## Proteome of human SCC13 cutaneous squamous cell carcinoma cells in 2D monolayer culture (rows 1–362 of 4354)

SCC13 is an established cell line derived from a squamous cell carcinoma of the skin. Here it was grown as a flat monolayer in serum-free keratinocyte medium with SILAC labelling, and ascorbic acid was added over six days. These 2D cultures were the comparison point for scaffold-free 3D spheroids assembled with magnetic nanoparticles.

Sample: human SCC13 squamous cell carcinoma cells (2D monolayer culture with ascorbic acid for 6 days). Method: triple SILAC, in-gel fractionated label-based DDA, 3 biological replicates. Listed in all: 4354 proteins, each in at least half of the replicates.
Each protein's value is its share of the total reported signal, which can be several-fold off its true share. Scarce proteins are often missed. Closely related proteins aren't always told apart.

| gene name | description | abundance (%) |
| --- | --- | --- |
| KRT5 | Keratin, type II cytoskeletal 5 | 2.7 |
| ACTG1 | Actin, cytoplasmic 2 | 2.1 |
| KRT14 | Keratin, type I cytoskeletal 14 | 1.8 |
| AHNAK | Neuroblast differentiation-associated protein AHNAK | 1.7 |
| PKM | Pyruvate kinase PKM | 1.4 |
| HSP90AB1 | Heat shock protein HSP 90-beta | 1.2 |
| HSPA5 | Endoplasmic reticulum chaperone BiP | 1.2 |
| EEF1A1/EEF1A1P5 | Elongation factor 1-alpha 1 | 1.1 |
| FASN | Fatty acid synthase | 1.1 |
| FLNA | Filamin-A | 1.1 |
| FLNB | Filamin-B | 1.1 |
| GAPDH | Glyceraldehyde-3-phosphate dehydrogenase | 0.94 |
| THBS1 | Thrombospondin-1 | 0.89 |
| HSP90B1 | Endoplasmin | 0.85 |
| EEF2 | Elongation factor 2 | 0.81 |
| ANXA2/ANXA2P2 | Annexin A2 | 0.8 |
| HSPA8 | Heat shock cognate 71 kDa protein | 0.79 |
| ENO1 | Alpha-enolase | 0.74 |
| KRT6A/KRT6C | Keratin, type II cytoskeletal 6A | 0.71 |
| TUBB4B | Tubulin beta-4B chain | 0.67 |
| HSPA1B/HSPA1A | Heat shock 70 kDa protein 1B | 0.62 |
| HSP90AA1 | Heat shock protein HSP 90-alpha | 0.6 |
| KRT8 | Keratin, type II cytoskeletal 8 | 0.59 |
| KRT18 | Keratin, type I cytoskeletal 18 | 0.58 |
| LMNA | Prelamin-A/C | 0.57 |
| ACTN4 | Alpha-actinin-4 | 0.55 |
| TKT | Transketolase | 0.52 |
| PDIA4 | Protein disulfide-isomerase A4 | 0.49 |
| TUBA1A/TUBA3E | Tubulin alpha-1A chain | 0.49 |
| CLTC | Clathrin heavy chain 1 | 0.47 |
| NCL | Nucleolin | 0.46 |
| ACTN1 | Alpha-actinin-1 | 0.44 |
| HSPD1 | 60 kDa heat shock protein, mitochondrial | 0.44 |
| KRT17 | Keratin, type I cytoskeletal 17 | 0.41 |
| PARP1 | Poly [ADP-ribose] polymerase 1 | 0.41 |
| VIM | Vimentin | 0.4 |
| ALDOA | Fructose-bisphosphate aldolase A | 0.4 |
| ACLY | ATP-citrate synthase | 0.39 |
| VCP | Transitional endoplasmic reticulum ATPase | 0.38 |
| HNRNPA2B1 | Heterogeneous nuclear ribonucleoproteins A2/B1 | 0.38 |
| TLN1 | Talin-1 | 0.37 |
| FN1 | Fibronectin | 0.37 |
| UBA1 | Ubiquitin-like modifier-activating enzyme 1 | 0.36 |
| PDIA3 | Protein disulfide-isomerase A3 | 0.35 |
| LDHA | L-lactate dehydrogenase A chain | 0.35 |
| HNRNPK | Heterogeneous nuclear ribonucleoprotein K | 0.35 |
| YWHAZ | 14-3-3 protein zeta/delta | 0.35 |
| HNRNPU | Heterogeneous nuclear ribonucleoprotein U | 0.35 |
| HSPA4 | Heat shock 70 kDa protein 4 | 0.34 |
| IQGAP1 | Ras GTPase-activating-like protein IQGAP1 | 0.33 |
| PRKDC | DNA-dependent protein kinase catalytic subunit | 0.33 |
| HNRNPM | Heterogeneous nuclear ribonucleoprotein M | 0.33 |
| VCL | Vinculin | 0.32 |
| CALR | Calreticulin | 0.32 |
| FSCN1 | Fascin | 0.3 |
| LDHB | L-lactate dehydrogenase B chain | 0.29 |
| DHX9 | ATP-dependent RNA helicase A | 0.27 |
| HSPA9 | Stress-70 protein, mitochondrial | 0.27 |
| MDH2 | Malate dehydrogenase, mitochondrial | 0.27 |
| NPM1 | Nucleophosmin | 0.27 |
| PLEC | Plectin | 0.27 |
| ANXA1 | Annexin A1 | 0.27 |
| FLNC | Filamin-C | 0.26 |
| ATP5F1B | ATP synthase F(1) complex subunit beta, mitochondrial | 0.26 |
| YWHAE | 14-3-3 protein epsilon | 0.25 |
| HYOU1 | Hypoxia up-regulated protein 1 | 0.25 |
| CCT8 | T-complex protein 1 subunit theta | 0.25 |
| LRPPRC | Leucine-rich PPR motif-containing protein, mitochondrial | 0.25 |
| ATP5F1A | ATP synthase F(1) complex subunit alpha, mitochondrial | 0.24 |
| MAP4 | Microtubule-associated protein 4 | 0.24 |
| SND1 | Staphylococcal nuclease domain-containing protein 1 | 0.24 |
| MTHFD1 | C-1-tetrahydrofolate synthase, cytoplasmic | 0.24 |
| DYNC1H1 | Cytoplasmic dynein 1 heavy chain 1 | 0.23 |
| EPRS1 | Bifunctional glutamate/proline--tRNA ligase | 0.22 |
| LAMB3 | Laminin subunit beta-3 | 0.22 |
| TPI1 | Triosephosphate isomerase | 0.22 |
| EEF1G | Elongation factor 1-gamma | 0.22 |
| EIF4G1 | Eukaryotic translation initiation factor 4 gamma 1 | 0.21 |
| ILF3 | Interleukin enhancer-binding factor 3 | 0.21 |
| CCT2 | T-complex protein 1 subunit beta | 0.21 |
| SFPQ | Splicing factor, proline- and glutamine-rich | 0.21 |
| UBA52/RPS27A/UBB/… | Ubiquitin-ribosomal protein eL40 fusion protein | 0.21 |
| TRIM28 | Transcription intermediary factor 1-beta | 0.21 |
| SFN | 14-3-3 protein sigma | 0.2 |
| CSE1L | Exportin-2 | 0.2 |
| DDX21 | Nucleolar RNA helicase 2 | 0.2 |
| HNRNPA1/HNRNPA1L2 | Heterogeneous nuclear ribonucleoprotein A1 | 0.2 |
| H1-2 | Histone H1.2 | 0.2 |
| P4HB | Protein disulfide-isomerase | 0.19 |
| RPL6 | Large ribosomal subunit protein eL6 | 0.19 |
| LAMA3 | Laminin subunit alpha-3 | 0.19 |
| AHCY | Adenosylhomocysteinase | 0.19 |
| PYGL | Glycogen phosphorylase, liver form | 0.19 |
| TCP1 | T-complex protein 1 subunit alpha | 0.19 |
| MATR3 | Matrin-3 | 0.19 |
| PABPC1/PABPC3 | Polyadenylate-binding protein 1 | 0.18 |
| XRCC6 | X-ray repair cross-complementing protein 6 | 0.18 |
| VARS1 | Valine--tRNA ligase | 0.18 |
| PGK1 | Phosphoglycerate kinase 1 | 0.18 |
| CAD | Multifunctional protein CAD | 0.17 |
| CCT3 | T-complex protein 1 subunit gamma | 0.17 |
| LAMC2 | Laminin subunit gamma-2 | 0.17 |
| GANAB | Neutral alpha-glucosidase AB | 0.17 |
| TUBB | Tubulin beta chain | 0.17 |
| RPL4 | Large ribosomal subunit protein uL4 | 0.17 |
| SLC3A2 | Amino acid transporter heavy chain SLC3A2 | 0.16 |
| EIF4A1 | Eukaryotic initiation factor 4A-I | 0.16 |
| SPTAN1 | Spectrin alpha chain, non-erythrocytic 1 | 0.16 |
| AHNAK2 | Protein AHNAK2 | 0.16 |
| CAND1 | Cullin-associated NEDD8-dissociated protein 1 | 0.16 |
| GTF2I | General transcription factor II-I | 0.16 |
| IMPDH2 | Inosine-5'-monophosphate dehydrogenase 2 | 0.15 |
| ATIC | Bifunctional purine biosynthesis protein ATIC | 0.15 |
| DDX5 | Probable ATP-dependent RNA helicase DDX5 | 0.15 |
| CCT6A | T-complex protein 1 subunit zeta | 0.15 |
| HNRNPC | Heterogeneous nuclear ribonucleoproteins C1/C2 | 0.15 |
| HSPH1 | Heat shock protein 105 kDa | 0.15 |
| CCT4 | T-complex protein 1 subunit delta | 0.15 |
| KPNB1 | Importin subunit beta-1 | 0.15 |
| MSN | Moesin | 0.15 |
| GART | Trifunctional purine biosynthetic protein adenosine-3 | 0.15 |
| NONO | Non-POU domain-containing octamer-binding protein | 0.15 |
| HSPB1 | Heat shock protein beta-1 | 0.14 |
| XRCC5 | X-ray repair cross-complementing protein 5 | 0.14 |
| RPL5 | Large ribosomal subunit protein uL18 | 0.14 |
| RPL7 | Large ribosomal subunit protein uL30 | 0.14 |
| EEF1D | Elongation factor 1-delta | 0.14 |
| STIP1 | Stress-induced-phosphoprotein 1 | 0.14 |
| CCT7 | T-complex protein 1 subunit eta | 0.14 |
| IDH1 | Isocitrate dehydrogenase [NADP] cytoplasmic | 0.14 |
| HDLBP | Vigilin | 0.14 |
| SLC25A6 | ADP/ATP translocase 3 | 0.14 |
| CAP1 | Adenylyl cyclase-associated protein 1 | 0.13 |
| RACK1 | Small ribosomal subunit protein RACK1 | 0.13 |
| PDIA6 | Protein disulfide-isomerase A6 | 0.13 |
| RPS3A | Small ribosomal subunit protein eS1 | 0.13 |
| PDCD6IP | Programmed cell death 6-interacting protein | 0.13 |
| AARS1 | Alanine--tRNA ligase, cytoplasmic | 0.13 |
| DSP | Desmoplakin | 0.13 |
| PLS3 | Plastin-3 | 0.13 |
| PA2G4 | Proliferation-associated protein 2G4 | 0.13 |
| PRKCSH | Glucosidase 2 subunit beta | 0.13 |
| HSPA6 | Heat shock 70 kDa protein 6 | 0.13 |
| DDX3X | ATP-dependent RNA helicase DDX3X | 0.13 |
| GDI2 | Rab GDP dissociation inhibitor beta | 0.13 |
| CTTN | Src substrate cortactin | 0.13 |
| RPS3 | Small ribosomal subunit protein uS3 | 0.13 |
| EIF3B | Eukaryotic translation initiation factor 3 subunit B | 0.12 |
| KHSRP | Far upstream element-binding protein 2 | 0.12 |
| RPL7A | Large ribosomal subunit protein eL8 | 0.12 |
| SYNCRIP | Heterogeneous nuclear ribonucleoprotein Q | 0.12 |
| COPA | Coatomer subunit alpha | 0.12 |
| EIF2S3/EIF2S3B | Eukaryotic translation initiation factor 2 subunit 3 | 0.12 |
| H1-5 | Histone H1.5 | 0.12 |
| RPLP0/RPLP0P6 | Large ribosomal subunit protein uL10 | 0.12 |
| CCT5 | T-complex protein 1 subunit epsilon | 0.12 |
| PCBP2 | Poly(rC)-binding protein 2 | 0.12 |
| RPS2 | Small ribosomal subunit protein uS5 | 0.12 |
| GPI | Glucose-6-phosphate isomerase | 0.11 |
| TUFM | Elongation factor Tu, mitochondrial | 0.11 |
| RANBP2 | E3 SUMO-protein ligase RanBP2 | 0.11 |
| YBX1 | Y-box-binding protein 1 | 0.11 |
| IPO5 | Importin-5 | 0.11 |
| IARS1 | Isoleucine--tRNA ligase, cytoplasmic | 0.11 |
| DPYSL2 | Dihydropyrimidinase-related protein 2 | 0.11 |
| SNRNP200 | U5 small nuclear ribonucleoprotein 200 kDa helicase | 0.11 |
| CLIC1 | Chloride intracellular channel protein 1 | 0.11 |
| EIF2S1 | Eukaryotic translation initiation factor 2 subunit 1 | 0.11 |
| VDAC1 | Non-selective voltage-gated ion channel VDAC1 | 0.11 |
| RPL3 | Large ribosomal subunit protein uL3 | 0.11 |
| SF3B2 | Splicing factor 3B subunit 2 | 0.11 |
| LARS1 | Leucine--tRNA ligase, cytoplasmic | 0.11 |
| CCN1 | CCN family member 1 | 0.11 |
| HNRNPL | Heterogeneous nuclear ribonucleoprotein L | 0.11 |
| ATP1A1 | Sodium/potassium-transporting ATPase subunit alpha-1 | 0.11 |
| CTNNA1 | Catenin alpha-1 | 0.1 |
| PRPF8 | Pre-mRNA-processing-splicing factor 8 | 0.1 |
| PSMD2 | 26S proteasome non-ATPase regulatory subunit 2 | 0.1 |
| HNRNPH1 | Heterogeneous nuclear ribonucleoprotein H | 0.1 |
| PTBP1 | Polypyrimidine tract-binding protein 1 | 0.1 |
| RPL13 | Large ribosomal subunit protein eL13 | 0.1 |
| RPS6 | Small ribosomal subunit protein eS6 | 0.1 |
| FKBP4 | Peptidyl-prolyl cis-trans isomerase FKBP4 | 0.1 |
| PGD | 6-phosphogluconate dehydrogenase, decarboxylating | 0.1 |
| PAICS | Bifunctional phosphoribosylaminoimidazole carboxylase/phosphoribosylaminoimidazole succinocarboxamide synthetase | 0.1 |
| HADHA | Trifunctional enzyme subunit alpha, mitochondrial | 0.1 |
| SMARCA5 | SWI/SNF-related matrix-associated actin-dependent regulator of chromatin subfamily A member 5 | 0.1 |
| RPSA | Small ribosomal subunit protein uS2 | 0.1 |
| MYH9 | Myosin-9 | 0.099 |
| LMNB2 | Lamin-B2 | 0.098 |
| G6PD | Glucose-6-phosphate 1-dehydrogenase | 0.098 |
| DDX17 | Probable ATP-dependent RNA helicase DDX17 | 0.098 |
| EIF4A3 | Eukaryotic initiation factor 4A-III | 0.097 |
| CAPZB | F-actin-capping protein subunit beta | 0.096 |
| FUBP1 | Far upstream element-binding protein 1 | 0.096 |
| CPNE3 | Copine-3 | 0.095 |
| SERPINH1 | Serpin H1 | 0.095 |
| TARS1 | Threonine--tRNA ligase 1, cytoplasmic | 0.094 |
| PRDX6 | Peroxiredoxin-6 | 0.094 |
| YWHAG | 14-3-3 protein gamma | 0.094 |
| MCM3 | DNA replication licensing factor MCM3 | 0.093 |
| ZYX | Zyxin | 0.091 |
| GCN1 | Stalled ribosome sensor GCN1 | 0.091 |
| SF3A1 | Splicing factor 3A subunit 1 | 0.09 |
| HNRNPD | Heterogeneous nuclear ribonucleoprotein D0 | 0.089 |
| ANXA5 | Annexin A5 | 0.089 |
| PPP2R1A | Serine/threonine-protein phosphatase 2A 65 kDa regulatory subunit A alpha isoform | 0.089 |
| RAN | GTP-binding nuclear protein Ran | 0.088 |
| WDR1 | WD repeat-containing protein 1 | 0.088 |
| RNH1 | Ribonuclease inhibitor | 0.088 |
| MCM6 | DNA replication licensing factor MCM6 | 0.086 |
| RPS4X | Small ribosomal subunit protein eS4, X isoform | 0.086 |
| PRMT1 | Protein arginine N-methyltransferase 1 | 0.086 |
| TNKS1BP1 | 182 kDa tankyrase-1-binding protein | 0.085 |
| CCAR2 | Cell cycle and apoptosis regulator protein 2 | 0.085 |
| TOP1 | DNA topoisomerase 1 | 0.085 |
| CHD4 | Chromodomain-helicase-DNA-binding protein 4 | 0.084 |
| SERPINB5 | Serpin B5 | 0.083 |
| UBAP2L | Ubiquitin-associated protein 2-like | 0.082 |
| ATP2A2 | Sarcoplasmic/endoplasmic reticulum calcium ATPase 2 | 0.082 |
| MYO1C | Unconventional myosin-Ic | 0.082 |
| NPEPPS | Puromycin-sensitive aminopeptidase | 0.082 |
| RUVBL2 | RuvB-like 2 | 0.08 |
| UPF1 | Regulator of nonsense transcripts 1 | 0.08 |
| FUS | RNA-binding protein FUS | 0.079 |
| EIF4B | Eukaryotic translation initiation factor 4B | 0.079 |
| COPB2 | Coatomer subunit beta' | 0.079 |
| DNMT1 | DNA (cytosine-5)-methyltransferase 1 | 0.078 |
| NAMPT | Nicotinamide phosphoribosyltransferase | 0.078 |
| APEX1 | DNA repair nuclease/redox regulator APEX1 | 0.078 |
| PKP3 | Plakophilin-3 | 0.078 |
| AP2B1 | AP-2 complex subunit beta | 0.077 |
| SF3B1 | Splicing factor 3B subunit 1 | 0.077 |
| DHX15 | ATP-dependent RNA helicase DHX15 | 0.077 |
| RPN1 | Dolichyl-diphosphooligosaccharide--protein glycosyltransferase subunit 1 | 0.077 |
| CANX | Calnexin | 0.076 |
| PRRC2C | Protein PRRC2C | 0.076 |
| SF3B3 | Splicing factor 3B subunit 3 | 0.076 |
| COPG1 | Coatomer subunit gamma-1 | 0.076 |
| SARNP | SAP domain-containing ribonucleoprotein | 0.076 |
| SUPT16H | FACT complex subunit SPT16 | 0.076 |
| SSB | Lupus La protein | 0.075 |
| LIMA1 | LIM domain and actin-binding protein 1 | 0.074 |
| LMNB1 | Lamin-B1 | 0.073 |
| MYOF | Myoferlin | 0.073 |
| EFTUD2 | 116 kDa U5 small nuclear ribonucleoprotein component | 0.073 |
| QARS1 | Glutamine--tRNA ligase | 0.073 |
| DARS1 | Aspartate--tRNA ligase, cytoplasmic | 0.072 |
| GOT2 | Aspartate aminotransferase, mitochondrial | 0.072 |
| NUP153 | Nuclear pore complex protein Nup153 | 0.072 |
| RPL8 | Large ribosomal subunit protein uL2 | 0.072 |
| HNRNPUL2 | Heterogeneous nuclear ribonucleoprotein U-like protein 2 | 0.071 |
| PYGB | Glycogen phosphorylase, brain form | 0.071 |
| COL6A3 | Collagen alpha-3(VI) chain | 0.071 |
| LASP1 | LIM and SH3 domain protein 1 | 0.071 |
| ACTC1/ACTA2/ACTG2/… | Actin, alpha cardiac muscle 1 | 0.071 |
| NAA15 | N-alpha-acetyltransferase 15, NatA auxiliary subunit | 0.071 |
| G3BP1 | Ras GTPase-activating protein-binding protein 1 | 0.07 |
| RBM14 | RNA-binding protein 14 | 0.07 |
| EZR | Ezrin | 0.07 |
| MKI67 | Proliferation marker protein Ki-67 | 0.07 |
| MARS1 | Methionine--tRNA ligase, cytoplasmic | 0.07 |
| MCM2 | DNA replication licensing factor MCM2 | 0.07 |
| PCBP1 | Poly(rC)-binding protein 1 | 0.07 |
| ABCE1 | ATP-binding cassette sub-family E member 1 | 0.069 |
| ABCF1 | ATP-binding cassette sub-family F member 1 | 0.068 |
| TGFBI | Transforming growth factor-beta-induced protein ig-h3 | 0.068 |
| AKR1B1 | Aldo-keto reductase family 1 member B1 | 0.068 |
| SET/SETSIP | Protein SET | 0.068 |
| SRRT | Serrate RNA effector molecule homolog | 0.068 |
| ACTR3 | Actin-related protein 3 | 0.068 |
| TPM4 | Tropomyosin alpha-4 chain | 0.067 |
| GARS1 | Glycine--tRNA ligase | 0.067 |
| RPS8 | Small ribosomal subunit protein eS8 | 0.067 |
| ZC3HAV1 | Zinc finger CCCH-type antiviral protein 1 | 0.067 |
| ARCN1 | Coatomer subunit delta | 0.067 |
| CTNND1 | Catenin delta-1 | 0.067 |
| CAPN1 | Calpain-1 catalytic subunit | 0.067 |
| PHB2 | Prohibitin-2 | 0.066 |
| PSMD1 | 26S proteasome non-ATPase regulatory subunit 1 | 0.066 |
| PDLIM5 | PDZ and LIM domain protein 5 | 0.066 |
| HUWE1 | E3 ubiquitin-protein ligase HUWE1 | 0.066 |
| PUF60 | Poly(U)-binding-splicing factor PUF60 | 0.066 |
| PSMC2 | 26S proteasome regulatory subunit 7 | 0.066 |
| HDGF | Hepatoma-derived growth factor | 0.066 |
| RUVBL1 | RuvB-like 1 | 0.066 |
| HNRNPA3 | Heterogeneous nuclear ribonucleoprotein A3 | 0.066 |
| TRAP1 | Heat shock protein 75 kDa, mitochondrial | 0.065 |
| CSDE1 | Cold shock domain-containing protein E1 | 0.065 |
| KARS1 | Lysine--tRNA ligase | 0.065 |
| RARS1 | Arginine--tRNA ligase, cytoplasmic | 0.065 |
| ADAR | Double-stranded RNA-specific adenosine deaminase | 0.064 |
| COPB1 | Coatomer subunit beta | 0.064 |
| SEC31A | Protein transport protein Sec31A | 0.063 |
| DDB1 | DNA damage-binding protein 1 | 0.063 |
| IMMT | MICOS complex subunit MIC60 | 0.063 |
| YWHAQ | 14-3-3 protein theta | 0.063 |
| SPTBN1 | Spectrin beta chain, non-erythrocytic 1 | 0.062 |
| SAFB | Scaffold attachment factor B1 | 0.062 |
| CKAP5 | Cytoskeleton-associated protein 5 | 0.062 |
| VPS35 | Vacuolar protein sorting-associated protein 35 | 0.061 |
| HCFC1 | Host cell factor 1 | 0.061 |
| MDH1 | Malate dehydrogenase, cytoplasmic | 0.061 |
| DDX1 | ATP-dependent RNA helicase DDX1 | 0.061 |
| HK1 | Hexokinase-1 | 0.061 |
| ACTB | Actin, cytoplasmic 1 | 0.06 |
| PCNA | Proliferating cell nuclear antigen | 0.06 |
| CKAP4 | Cytoskeleton-associated protein 4 | 0.06 |
| TPP2 | Tripeptidyl-peptidase 2 | 0.06 |
| CNDP2 | Cytosolic non-specific dipeptidase | 0.059 |
| PPA1 | Inorganic pyrophosphatase | 0.059 |
| HNRNPR | Heterogeneous nuclear ribonucleoprotein R | 0.059 |
| CNN2 | Calponin-2 | 0.059 |
| EGFR | Epidermal growth factor receptor | 0.059 |
| RCC2 | Protein RCC2 | 0.059 |
| GSN | Gelsolin | 0.059 |
| MTA2 | Metastasis-associated protein MTA2 | 0.058 |
| ACSL3 | Fatty acid CoA ligase Acsl3 | 0.058 |
| ESYT1 | Extended synaptotagmin-1 | 0.058 |
| CDC37 | Hsp90 co-chaperone Cdc37 | 0.058 |
| EIF3I | Eukaryotic translation initiation factor 3 subunit I | 0.058 |
| ST13/ST13P5/ST13P4 | Hsc70-interacting protein | 0.057 |
| PSMC3 | 26S proteasome regulatory subunit 6A | 0.057 |
| RRBP1 | Ribosome-binding protein 1 | 0.057 |
| SERBP1 | SERPINE1 mRNA-binding protein 1 | 0.056 |
| IPO4 | Importin-4 | 0.056 |
| HADHB | Trifunctional enzyme subunit beta, mitochondrial | 0.056 |
| VDAC2 | Non-selective voltage-gated ion channel VDAC2 | 0.056 |
| PRKAR2A | cAMP-dependent protein kinase type II-alpha regulatory subunit | 0.056 |
| MCM5 | DNA replication licensing factor MCM5 | 0.055 |
| EPPK1 | Epiplakin | 0.055 |
| RNPEP | Aminopeptidase B | 0.055 |
| YWHAB | 14-3-3 protein beta/alpha | 0.055 |
| OGDH | 2-oxoglutarate dehydrogenase complex component E1 | 0.055 |
| IARS2 | Isoleucine--tRNA ligase, mitochondrial | 0.055 |
| EIF2S2 | Eukaryotic translation initiation factor 2 subunit 2 | 0.054 |
| PDLIM1 | PDZ and LIM domain protein 1 | 0.054 |
| CALD1 | Caldesmon | 0.054 |
| DIAPH1 | Protein diaphanous homolog 1 | 0.054 |
| OLA1 | Obg-like ATPase 1 | 0.054 |
| KRT19 | Keratin, type I cytoskeletal 19 | 0.054 |
| IFI16 | Gamma-interferon-inducible protein 16 | 0.053 |
| MVP | Major vault protein | 0.053 |
| GEMIN5 | Gem-associated protein 5 | 0.053 |
| DLD | Dihydrolipoyl dehydrogenase, mitochondrial | 0.053 |
| NUDC | Nuclear migration protein nudC | 0.053 |
| EIF3G | Eukaryotic translation initiation factor 3 subunit G | 0.053 |
| DYNC1I2 | Cytoplasmic dynein 1 intermediate chain 2 | 0.053 |
| RSL1D1 | Ribosomal L1 domain-containing protein 1 | 0.052 |
| LTA4H | Leukotriene A-4 hydrolase | 0.052 |
| DNAJA1 | DnaJ homolog subfamily A member 1 | 0.052 |
| NQO1 | NAD(P)H dehydrogenase [quinone] 1 | 0.052 |
| HNRNPF | Heterogeneous nuclear ribonucleoprotein F | 0.052 |
| KRT16 | Keratin, type I cytoskeletal 16 | 0.052 |
| UBA6 | Ubiquitin-like modifier-activating enzyme 6 | 0.051 |
| SRP72 | Signal recognition particle subunit SRP72 | 0.051 |
| SEC23A | Protein transport protein Sec23A | 0.051 |
| PSMD3 | 26S proteasome non-ATPase regulatory subunit 3 | 0.051 |
| NACA | Nascent polypeptide-associated complex subunit alpha, muscle-specific form | 0.051 |
| PLIN3 | Perilipin-3 | 0.051 |
| SEPTIN9 | Septin-9 | 0.051 |
| LAMC1 | Laminin subunit gamma-1 | 0.051 |

Keratins 5 and 14, the basal keratinocyte pair, rank near the top, joined by the stress- and wound-associated keratins 6A and 17, which fits the line's squamous epithelial origin. Simple-epithelium keratins 8 and 18 are also prominent, a common feature of carcinoma cells. Chaperones such as HSP90, BiP and endoplasmin, and glycolytic and lipogenic enzymes (pyruvate kinase, GAPDH, fatty acid synthase, ATP-citrate synthase) point to a rapidly growing cell line.